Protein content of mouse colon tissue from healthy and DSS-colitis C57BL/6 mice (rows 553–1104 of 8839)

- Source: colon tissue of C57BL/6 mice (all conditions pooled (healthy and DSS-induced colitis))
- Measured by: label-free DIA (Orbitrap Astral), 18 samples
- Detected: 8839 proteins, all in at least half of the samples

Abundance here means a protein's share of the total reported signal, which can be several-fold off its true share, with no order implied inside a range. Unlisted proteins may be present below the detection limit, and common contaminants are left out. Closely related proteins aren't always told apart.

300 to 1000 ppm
Acadm; Acadvl; Acat1; Acot1; Acp1; Actr1a; Adh5; Ahcyl1; Ak2.
Aldob; Anp32b; Arhgap25; Atox1; Atp2a2; Atp2a3; Atp5f1e; B3galt5; C4b.
Calu; Capns1; Capza1; Capzb; Casp7; Cct4; Cct7; Ces1d; Cltb.
Coro1b; Cpne3; Ctnna1; Ctnnd1; Cttn; Cyb5a; Dad1; Ddx1; Dlst.
Eif2s3y; Eif4b; Elavl1; Ewsr1; Fbp2; Fermt2; Fh; Gale; Gnai2.
Gnb1; Gng12; Got1; Hnrnpa1; Hnrnpab; Hnrnpd; Hnrnpl; Hyou1; Idh3g.
Kat8; Khsrp; Ldhb; Mapk1; Mapk3; Mgst1; Mthfd1; Naca; Ndufb4.
Ndufs2; Nid1; Nucb1; Pdcd6ip; Pdhb; Pdlim7; Pdxdc1; Pgls; Plec.
Ppif; Ppp2r1a; Psmb1; Psmb4; Psmb6; Psme2; Rab6a; Ranbp1; Rnh1.
Rnpep; Rpl21; Rpl29; Rpl39; Rplp1; Rps15; Rps23; Rps24; Samhd1.
Sar1b; Sec14l1; Sec61b; Serpinh1; Sh3bgrl; Sh3bgrl3; Slc12a2; Slc25a11; Snrpb/Snrpn.
Snu13; Sorbs2; Stip1; Stt3a; Stt3b; Sucla2; Syncrip; Tapbp; Tars1.
Tcp1; Tm9sf3; Tmed10; Tnc; Tns1; Tpm4; Tst; Ttr; Tuba3a.
Txnl1; Ube2d3; Vps35.

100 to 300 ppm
Aacs; Abhd14b; Acaa2; Acat2; Acsf2; Acss1; Adk; Adsl; Adss2; Afg3l2; Ahsa1; Ahsg.
Aifm1; Aimp2; Akr1b7; Akr1b8; Aldh18a1; Aldh1a1; Aldh1l2; Aldh9a1; Anxa7; Ap1g1; Ap2b1; Ap2m1.
Ap3b1; Apoh; Aprt; Arf5; Arhgap1; Arl1; Arpc2; Arpc3; Asap2; Asns; Ass1; Atad3a.
Atp2b1; Atp5mg; Atp5mj; Atp5mk; Atp6v1a; B2m; B3gnt3; B4galnt2; Baiap2l1; Bdh1; Bicra; Bpnt1.
Bub3; C1qbp; C3; Ca3; Cab39; Calb2; Cand1; Capg; Capn2; Carhsp1; Casp1; Cavin2.
Cavin3; Cbr3; Cbx3; Cct5; Cct8; Cd9; Ceacam1; Ces2c; Chchd2; Chchd3; Chmp4b; Cisd1.
Ckap4; Ckm; Cldn3; Clta; Cnnm4; Cnpy2; Col15a1; Col18a1; Copb1; Cope; Copg1; Copz1.
Creld2; Crybg3; Cryl1; Cse1l; Cstb; Ctbp2; Ctnnb1; Ctsc; Ctsz; Cwc25; Cyp3a13; Dars1.
Dbnl; Dbt; Ddah1; Ddb1; Ddx21; Ddx3x; Dhcr7; Dhx15; Dhx9; Dlat; Dmbt1; Dnm2.
Dnmt1; Dpp3; Ebp; Eci1; Efhd2; Ehd4; Eif2s3x; Eif3a; Eif3b; Eif3c; Eif3d; Eif3e.
Eif3g; Eif3h; Eif3i; Eif3l; Eif4a3; Eif4g1; Eif4h; Elob; Ephx1; Eral1; Ergic1; Erh.
Erlin2; Ero1a; Erp29; Esyt1; Etf1; Fahd2a; Fam162a; Fbln1; Fbln5; Fdps; Fgb; Fkbp1a.
Fn1; Fto; G6pdx; Gaa; Galm; Galnt7; Gart; Gatd3; Gbp2; Gda; Gdi1; Gfus.
Glod4; Glrx3; Gmppb; Gna11; Gnpnat1; Golph3l; Gorasp2; Gpd1l; Gpx1; Gpx3; Grhpr; Grpel1.
Gsdmd; Gss; Gsta3; Gstm5; Hao2; Hars1; Hdac1; Hdgf; Hdlbp; Hexb; Hint1; Hnrnpf.
Hp; Hp1bp3; Hprt1; Hsd17b10; Hsd17b12; Hsd17b4; Hspa4; Ighg2b; Immt; Impa1; Iqgap2; Irgm1.
Ist1; Itga1; Itga5; Itga6; Itgb4; Ivd; Khdrbs1; Kif5b; Klk1; Kng1; Lama4; Lama5.
Lamb1; Lamb2; Lasp1; Lbr; Lima1; Lims2; Lman1; Lmnb2; Lmod1; Lta4h; Lypla1; Manf.
Map2k1; Map4; Mapre1; Marcks; Mat2a; Mcam; Mcu; Mfap4; Mgst3; Mlec; Mlxip; Mocs3.
Mogs; Mrpl12; Mtatp8; Mtch2; Mtpn; Muc13; Myadm; Mybbp1a; Myo1a; Myo1b; Myo1c; Myo1d.
Myo5b; Nae1; Naga; Nampt; Nanp; Nap1l4; Ndrg2; Ndufa13; Ndufa2; Ndufa6; Ndufa7; Ndufa8.
Ndufa9; Ndufb10; Ndufb3; Ndufb5; Ndufb8; Ndufs4; Ndufs5; Ndufs8; Ndufv1; Ndufv2; Nedd8; Nherf1.
Niban1; Nid2; Nmes1; Nono; Npc2; Nptn; Nsfl1c; Nt5c; Nudc; Oas1a; Ola1; Ostf1.
Oxct1; P01753 (Ig heavy chain V region 186-1); P01864 (Ig gamma-2A chain C region secreted form); P06330 (Ig heavy chain V region AC38 205.12); Pacsin2; Pafah1b1; Pafah1b2; Papss2; Parva; Pcbd1; Pcca; Pck2.
Pcna; Pdia5; Pdlim1; Pdlim5; Pfkp; Pgm1; Pgrmc1; Pgrmc2; Phgdh; Pklr; Plcb3; Postn.
Ppp1cb; Ppp1r12a; Ppp1r14a; Ppp1r1b; Prdx4; Prep; Prkar1a; Prpf19; Prph; Psma2; Psma5; Psmb7.
Psmc1; Psmc2; Psmc3; Psmc4; Psmd12; Psmd14; Psmd2; Psmd3; Psmd4; Psmd6; Ptpa; Pycr3.
Qars1; Qdpr; Rab14; Rab18; Rab1b; Rab2a; Rab3d; Rad23b; Raly; Rap1b; Rars1; Rbbp4.
Rbm3; Rbmxl1; Rcc1; Retnlb; Rhoa; Rhog; Rps17; Rps27; Rps6ka3; Rtcb; Ruvbl1; Samm50.
Sars1; Sdhc; Sec11a; Sec13; Sec31a; Sec61a2; Sec61g; Septin2; Septin7; Serbp1; Serpina1b; Serpina1d.
Serpina3m; Serpina3n; Serpinb5; Sf3b2; Sf3b3; Sfxn1; Shmt1; Shmt2; Slc16a1; Slc25a10; Slc25a12; Slc25a24.
Slmap; Smpd4; Snd1; Snrpa1; Snrpd1; Snrpd2; Snw1; Snx2; Snx3; Sod2; Sord; Spcs2.
Spcs3; Spink1; Spr; Srm; Ssr4; St13; Stard10; Stat1; Stmn1; Sub1; Sult1a1; Sult1d1.
Sumo3; Surf4; Syngr2; Sypl1; Tardbp; Tecr; Tfrc; Tgfb1i1; Tinagl1; Tmed9; Tmsb10; Top1.
Tpd52; Tppp3; Ttc38; Tubb6; Twf1; Txndc17; Txnrd1; U2af2; Uap1; Uba2; Ube2k; Ube2m.
Uggt1; Upp1; Uqcrb; Uqcrh; Usp5; Vapa; Vars1; Vasp; Vps26a; Vps4b; Vwa5a; Zyx.